Aspartyl/glutamyl-tRNA(Asn/Gln) amidotransferase subunit C (gatC) in Staphylococcus aureus

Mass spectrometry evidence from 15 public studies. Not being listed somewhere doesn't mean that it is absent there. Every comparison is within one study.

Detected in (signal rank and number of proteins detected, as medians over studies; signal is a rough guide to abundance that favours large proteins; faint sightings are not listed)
cultured cells [rank 360 of 1400 (15 studies, middle half 230 to 480)]

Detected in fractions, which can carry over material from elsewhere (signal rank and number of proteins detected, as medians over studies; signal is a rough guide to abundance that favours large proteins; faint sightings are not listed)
cultured cells, culture medium [rank 250 of 1400 (1 study)]

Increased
Staphylococcus aureus NCTC8325 cultures in Mueller-Hinton broth; stationary phase vs exponential phase: 3.7× (n=4)
Staphylococcus aureus strain BPH2819 cultured cells; pooled human serum (2 h) vs RPMI 1640 medium (2 h): 1.7× (n=6)
ciprofloxacin-resistant Staphylococcus aureus (strain NCTC 8325 background) vs ciprofloxacin-sensitive Staphylococcus aureus (strain NCTC 8325 background); ciprofloxacin-resistant vs ciprofloxacin-sensitive strain, both in TSB medium: 1.5× (n=3)
cells of Staphylococcus aureus USA300 LAC grown in TSB; 16 h vs 3 h of growth: 1.8× (n=4)

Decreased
ciprofloxacin-resistant Staphylococcus aureus (strain NCTC 8325 background); A549 cell infection environment vs TSB medium: 3.9× (n=3)
Staphylococcus aureus JE2 (MRSA) cultures grown on agar; growth on bovine serum vs growth on BHI: 3.1× (n=5)
Staphylococcus aureus JE2 (MRSA) cultures grown on agar; growth in milk vs growth on BHI: 32× (n=5)
Staphylococcus aureus JE2 (MRSA) cultures grown on agar; growth in milk vs growth on bovine serum: 9.6× (n=5)